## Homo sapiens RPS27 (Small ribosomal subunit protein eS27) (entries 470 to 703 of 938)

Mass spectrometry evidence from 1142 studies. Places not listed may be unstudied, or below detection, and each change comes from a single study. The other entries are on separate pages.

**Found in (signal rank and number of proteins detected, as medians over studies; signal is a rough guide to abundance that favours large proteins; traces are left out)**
SW1710 cells	#990 of 2500 (1 study)
gingival fibroblasts (Homo sapiens with Human alphaherpesvirus 1)	#1400 of 5200 (1 study)
NUGC-4 cells	#960 of 2300 (1 study)
meningioma	#930 of 2100 (1 study)
HFFF2 cells	#1600 of 6700 (1 study)
foreskin fibroblasts	#1200 of 3900 (2 studies, 890 to 1600)
BT-20 cells	#1600 of 6000 (2 studies, 1300 to 1900)
endometrial organoids	#650 of 1100 (1 study)
iPSC-derived microglia	#1400 of 5000 (2 studies, 1300 to 1600)
UPMM3 cells	#1100 of 3200 (1 study)
mature monocyte-derived dendritic cells (Homo sapiens with human herpesvirus 2)	#1300 of 3800 (1 study)
spleen	#1200 of 3200 (1 study)
92-1 cells	#1100 of 2900 (1 study)
sonicate fluid	#1100 of 2700 (1 study)
CHLA-266 cells	#1100 of 2700 (1 study)
Ewing sarcoma xenograft tumors (Homo sapiens with Mus musculus)	#1500 of 5600 (1 study)
podocytes	#1100 of 2700 (2 studies, 750 to 1400)
A-498 cells	#1500 of 5300 (2 studies, 560 to 2400)
A549-hACE2 cells	#1700 of 6700 (1 study)
DAOY cells	#1700 of 7000 (1 study)
iPSC-derived cortical neurons	#1500 of 5500 (2 studies, 860 to 2200)
skin tumor	#1700 of 6500 (1 study)
acute myeloid leukemia cells	#1400 of 4300 (1 study)
brain microvascular endothelial cells	#1500 of 4900 (5 studies, 560 to 1700)
A549-hACE2 cells (Homo sapiens with Severe acute respiratory syndrome coronavirus 2)	#1700 of 6700 (1 study)
epithelium overlying fibroblastic foci	#1000 of 2500 (1 study)
upper respiratory tract swabs (Homo sapiens with Severe acute respiratory syndrome coronavirus 2)	#730 of 1200 (1 study)
left ventricle	#1700 of 6200 (3 studies, 710 to 1700)
breast	#1400 of 4200 (4 studies, 780 to 3600)
lymph node	#950 of 2000 (1 study)
bone marrow mesenchymal stromal cells	#1500 of 4800 (2 studies, 1200 to 1800)
Caco-2 cells (Homo sapiens with Severe acute respiratory syndrome coronavirus 2)	#1500 of 5100 (4 studies, 770 to 2200)
cerebellum	#1300 of 3800 (3 studies, 910 to 2100)
iPSC-derived astrocytes (Homo sapiens with JC polyomavirus)	#1900 of 7600 (1 study)
peripheral blood leukemia cells	#1600 of 5600 (3 studies, 910 to 1900)
synovial fibroblasts	#1700 of 6000 (1 study)
sperm	#1400 of 4500 (6 studies, 450 to 2200)
hepatocyte-like cells	#1200 of 3300 (1 study)
circulating osteoprogenitor cells	#1200 of 2900 (1 study)
pancreatic tumor epithelium	#1200 of 3200 (1 study)
colon mucosa	#1500 of 4900 (1 study)
luminal progenitor cells	#1700 of 5800 (1 study)
hippocampus	#1400 of 4100 (4 studies, 960 to 2800)
A549 cells (Homo sapiens with Simian adenovirus Y25 with Severe acute respiratory syndrome coronavirus 2)	#1800 of 6400 (1 study)
perirhinal cortex	#1500 of 4900 (1 study)
T-ALL cells	#1000 of 2100 (1 study)
RERF-LC-KJ cells	#1300 of 3300 (1 study)
Huh7 cells (Homo sapiens with MERS coronavirus)	#1800 of 6900 (1 study)
skeletal muscle fibers	#910 of 1700 (2 studies, 820 to 1000)
293T cells	#1600 of 5400 (2 studies, 620 to 2600)
OMM2.3 cells	#1300 of 3300 (1 study)
NALM-6 cells	#2000 of 8100 (1 study)
UPMM2 cells	#1200 of 3000 (1 study)
fibroblastic foci	#1200 of 2700 (1 study)
bone marrow leukemic blasts	#1000 of 2200 (1 study)
TEX cells	#1800 of 6800 (1 study)
visceral adipose tissue	#1100 of 2400 (2 studies, 810 to 1400)
colon submucosa/wall	#1200 of 3000 (1 study)
kidney	#1200 of 2700 (2 studies, 1000 to 1300)
SEM cells	#2100 of 8100 (1 study)
iPSC-derived macrophages	#1700 of 5300 (3 studies, 620 to 1900)
retina	#1100 of 2100 (1 study)
Hs68 cells	#800 of 1200 (1 study)
hepatocyte spheroids	#1300 of 3200 (1 study)
astrocytes	#1500 of 4000 (3 studies, 1400 to 2100)
glomerulus	#1000 of 1900 (3 studies, 940 to 2500)
Merkel cell carcinoma xenograft tumor (Homo sapiens with Mus musculus)	#2500 of 11000 (1 study)
white matter	#1400 of 3600 (3 studies, 1400 to 3800)
mitral valve	#1300 of 3000 (1 study)
myocardium	#1300 of 2800 (1 study)
RD cells (Homo sapiens with Enterovirus A71)	#1200 of 2600 (1 study)
lung microvascular endothelial cells	#1600 of 4600 (1 study)
SNU-423 cells	#2000 of 6600 (1 study)
right atrial appendage	#1600 of 3900 (1 study)
pancreatic cancer cell lines	#1500 of 3500 (1 study)
differentiated neurons	#1400 of 3200 (1 study)
lung adenocarcinoma cells	#2100 of 7100 (2 studies, 1200 to 3000)
bone marrow mesenchymal progenitor cells	#1500 of 3500 (1 study)
urothelial tumoroids	#1500 of 3800 (1 study)
skeletal muscle	#1300 of 2800 (8 studies, middle half 900 to 1600)
MDA-MB-415 cells	#1600 of 4000 (1 study)
entorhinal cortex	#1800 of 4800 (1 study)
Patu-T cells	#1300 of 2800 (1 study)
HFFF-TERT fibroblasts (Homo sapiens with Human betaherpesvirus 5)	#2100 of 7000 (2 studies, 1800 to 2500)
anus	#1300 of 2600 (1 study)
skin-derived mast cells	#1600 of 4100 (1 study)
sensorimotor cortex	#1500 of 3200 (1 study)
temporal lobe	#1600 of 3800 (1 study)
prostate	#1300 of 2500 (3 studies, 1300 to 2000)
MRC-5 cells (Homo sapiens with Simian adenovirus Y25 with Severe acute respiratory syndrome coronavirus 2)	#2000 of 5900 (1 study)
cerebral cortex	#1600 of 3700 (3 studies, 1500 to 1600)
C3A cells	#1600 of 3400 (1 study)
cancer-associated fibroblasts	#2200 of 6700 (2 studies, 1100 to 3200)
OKF6/TERT1 cells	#1700 of 4100 (1 study)
HaCaT cells (Homo sapiens with Human alphaherpesvirus 1)	#2000 of 5800 (1 study)
H292 cells	#1100 of 1700 (1 study)
urothelial tumor cells	#1600 of 3700 (1 study)
placenta barrier model	#2300 of 7000 (1 study)
middle temporal gyrus	#1500 of 3200 (1 study)
peripheral blood AML blasts	#2000 of 5500 (1 study)
patient-derived glioblastoma cells	#1700 of 4100 (1 study)
iPSC-derived astrocytes	#2300 of 6800 (2 studies, 1600 to 2900)
fibroblasts	#1900 of 4700 (5 studies, 540 to 2800)
small airway	#1400 of 2600 (1 study)
Calu-3 cells (Homo sapiens with Severe acute respiratory syndrome coronavirus 2)	#2400 of 7400 (3 studies, 450 to 2700)
MRC-5 cells	#2100 of 5900 (1 study)
BT-549 cells	#1900 of 4800 (3 studies, 190 to 3000)
sputum	#1300 of 2200 (2 studies, 820 to 1800)
pancreatic stroma	#1300 of 2000 (1 study)
soleus muscle	#1900 of 4700 (2 studies, 1700 to 2100)
cancer cell lines	#2300 of 6900 (2 studies, 2100 to 2600)
lymphoblastoid cells	#1500 of 2700 (1 study)
meninges	#1400 of 2400 (1 study)
adrenal gland	#2400 of 6900 (2 studies, 1300 to 3400)
ABC-1 cells	#1600 of 3300 (1 study)
primary hepatocytes	#2100 of 5400 (2 studies, 1600 to 2600)
kidney cortex	#2000 of 4600 (2 studies, 1800 to 2100)
Mast97 cells	#2700 of 8700 (1 study)
BeWo b30 cells	#1800 of 4000 (1 study)
muscle-tendon tissue	#1600 of 3000 (1 study)
LNCaP AI cells	#2400 of 6700 (1 study)
KCNR cells	#2700 of 8700 (1 study)
medulloblastoma	#2600 of 7700 (2 studies, 2000 to 3100)
astrocytes (Homo sapiens with Severe acute respiratory syndrome coronavirus 2)	#2200 of 5600 (1 study)
MEL202 R625G-DEG cells	#2700 of 7900 (1 study)
pericytes (Homo sapiens with Severe acute respiratory syndrome coronavirus 2)	#2400 of 6500 (1 study)
right atrium	#2200 of 5200 (1 study)
appendix	#1400 of 2000 (1 study)
trigeminal ganglion	#1400 of 2300 (1 study)
endothelial cells	#2000 of 4300 (1 study)
medulla oblongata	#1600 of 2900 (1 study)
astrocytes (Homo sapiens with Human immunodeficiency virus 1 with Severe acute respiratory syndrome coronavirus 2)	#2300 of 5600 (1 study)
A673 cells	#2400 of 6300 (1 study)
fibroblasts (Homo sapiens with Human betaherpesvirus 5)	#2500 of 6900 (1 study)
293T cells (Homo sapiens with Severe acute respiratory syndrome coronavirus 2)	#2700 of 7600 (1 study)
pericytes	#2500 of 6500 (1 study)
cortical organoids	#2200 of 4900 (4 studies, 420 to 3200)
pancreatic neuroendocrine neoplasm	#2600 of 7000 (1 study)
Hep3B2.1-7 cells	#2500 of 6600 (1 study)
iPSC-derived cardioids	#2100 of 4600 (1 study)
CD4+CCR6+ T cells	#2200 of 5000 (1 study)
myospheres	#1600 of 2500 (1 study)
KBM-7 cells	#2800 of 7500 (1 study)
ReN-derived astrocytes	#1500 of 2300 (1 study)
Hs 578T cells	#2400 of 5600 (2 studies, 2200 to 2600)
urine	#1500 of 2300 (1 study)
MAST109 cells	#3000 of 8700 (1 study)
Tig120 fibroblasts	#1900 of 3500 (1 study)
pericytes (Homo sapiens with Human immunodeficiency virus 1 with Severe acute respiratory syndrome coronavirus 2)	#2600 of 6500 (1 study)
fibroblasts (Homo sapiens with Murine respirovirus)	#2800 of 7300 (1 study)
CHME3 cells	#2000 of 3800 (1 study)
subcutaneous adipose tissue	#2300 of 4800 (2 studies, 1900 to 2700)
1BR3-hTERT cells	#2800 of 7400 (1 study)
HFFF-TERT fibroblasts	#2700 of 6900 (2 studies, 2700 to 2800)
dorsolateral prefrontal cortex	#1800 of 2800 (1 study)
WI-38 cells	#1700 of 2500 (1 study)
Huh7 cells (Homo sapiens with Severe acute respiratory syndrome coronavirus 2)	#2600 of 5900 (2 studies, 2500 to 2600)
HFFF-TERT fibroblasts (Homo sapiens with Vaccinia virus)	#2800 of 6900 (2 studies)
iris	#1800 of 2800 (1 study)
dermal microvascular endothelial cells	#2800 of 6700 (2 studies, 1600 to 4000)
transplanted colon organoids	#2300 of 4700 (1 study)
heart left ventricle	#2800 of 6800 (2 studies, 1100 to 4400)
ARPE-19 cells	#2700 of 6600 (2 studies, 790 to 4700)
motor cortex	#1900 of 3000 (1 study)
blood neutrophils	#1900 of 3100 (5 studies, 980 to 3200)
temporal cortex	#2500 of 5300 (1 study)
UPMD2 cells	#2000 of 3200 (1 study)
medulloblastoma tumor	#3200 of 8300 (1 study)
neutrophils	#2000 of 3200 (1 study)
iPSC-derived neurons	#3000 of 7500 (2 studies, 2100 to 4000)
colon goblet cells	#2900 of 6800 (1 study)
testis	#2700 of 5700 (1 study)
paraganglioma	#2100 of 3500 (1 study)
nasal mucosa	#2200 of 4000 (1 study)
parietal cortex	#2200 of 3700 (1 study)
NCI-H1650 cells	#2100 of 3300 (1 study)
THP-1 macrophages (Homo sapiens with Vaccinia virus)	#3100 of 7200 (1 study)
cultured adipocytes	#2900 of 6000 (1 study)
cartilage chondrocytes	#2100 of 3100 (1 study)
SNU-C5 cells (Homo sapiens with Escherichia coli)	#3600 of 9100 (1 study)
stem cell-derived cerebral organoids	#2900 of 5600 (1 study)
low-grade serous ovarian carcinoma cell lines	#2900 of 5500 (1 study)
synovial membrane	#3300 of 7000 (1 study)
midbrain organoids	#3300 of 6300 (1 study)
proximal tubular epithelial cells	#3400 of 6400 (1 study)
bone marrow mesenchymal stem cells	#2700 of 4000 (1 study)
LM2 cells	#3700 of 7400 (1 study)
tumor	#3400 of 6200 (1 study)
MCF7 and T47D cells	#3800 of 7400 (1 study)
trophoblast stem cells	#3000 of 4400 (1 study)
K029A cells	#3600 of 6300 (1 study)
substantia nigra	#3400 of 5000 (2 studies, 3300 to 3400)
iPSC-derived neural cells	#4400 of 8300 (1 study)
mesangial cells	#4000 of 6800 (1 study)
mammary xenograft tumor (Homo sapiens with Mus musculus)	#4600 of 8100 (1 study)
cervical squamous cell carcinoma cells	#4100 of 6300 (1 study)
SNU-C5 cells	#4800 of 8000 (1 study)
osteosarcoma cells	#4900 of 7100 (1 study)

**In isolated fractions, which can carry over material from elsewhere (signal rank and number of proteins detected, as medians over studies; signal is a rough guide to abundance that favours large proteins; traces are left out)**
IMR-90 cells, insoluble fraction	#28 of 7300 (1 study)
Huh7 cells, polysomes (Homo sapiens with Dengue virus)	#12 of 880 (1 study)
Huh7 cells, polysomes	#15 of 990 (1 study)
Huh7 cells, polysomes (Homo sapiens with Poliovirus)	#16 of 990 (1 study)
HEK293F cells, sucrose cushion pellet	#24 of 2000 (1 study)
NGP cells, plasma membrane	#46 of 5500 (1 study)
Expi293F cells, ribosomes	#13 of 410 (1 study)
HEK293 cells, polysome fractions 11-20	#35 of 2300 (1 study)
HEK293 cells, polysome fractions 9-10	#42 of 2900 (1 study)
MDA-MB-231 cells, membranes	#72 of 4300 (1 study)
Huh7 cells, polysomes (Homo sapiens with Zika virus)	#35 of 960 (1 study)
MDA-MB-231 cells, nucleus	#78 of 4600 (1 study)
HEK293F cells, cytosol	#71 of 2900 (1 study)
HEK293F cells, microsomes	#81 of 3500 (1 study)
THP-1 macrophages, lipid droplets	#56 of 1600 (1 study)
HEK293 cells, Sarkosyl-soluble fraction	#84 of 3300 (1 study)
fibroblasts, ribosomes	#33 of 400 (1 study)
MDA-MB-231 cells, cytosol	#120 of 4200 (1 study)
HEK293 cells, exported nanoparticle-condensate complexes	#95 of 2500 (1 study)
U2OS cells, SDS-insoluble fraction	#63 of 1000 (1 study)
virions (Zaire ebolavirus with Homo sapiens)	#120 of 3300 (1 study)
Kelly cells, plasma membrane	#120 of 3400 (1 study)
mammary epithelial cells, ribosomes	#60 of 880 (1 study)
HEK293F cells, cytoplasm	#160 of 5700 (1 study)
KOPN-8 cells, cell surface	#98 of 2100 (1 study)
engineered vascular tissue, ECM-enriched extract (guanidine)	#190 of 7800 (1 study)
SUM159PT cells, lipid droplets	#54 of 620 (1 study)
MM.1S cells, cell surface	#120 of 2900 (1 study)
EBV B lymphoblastoid cells, cell surface	#120 of 2700 (1 study)
H9 embryonic stem cells, acid extractome	#25 of 110 (1 study)
apoptotic bodies, extracellular vesicles	#110 of 2200 (1 study)
BEAS-2B cells, cytoplasm	#150 of 3800 (1 study)
ARH-77 cells, cell surface	#130 of 2500 (1 study)
REH cells, cell surface	#130 of 2300 (1 study)
BEL-1 cells, cell surface	#130 of 2300 (1 study)
RS4;11 cells, cell surface	#140 of 2600 (1 study)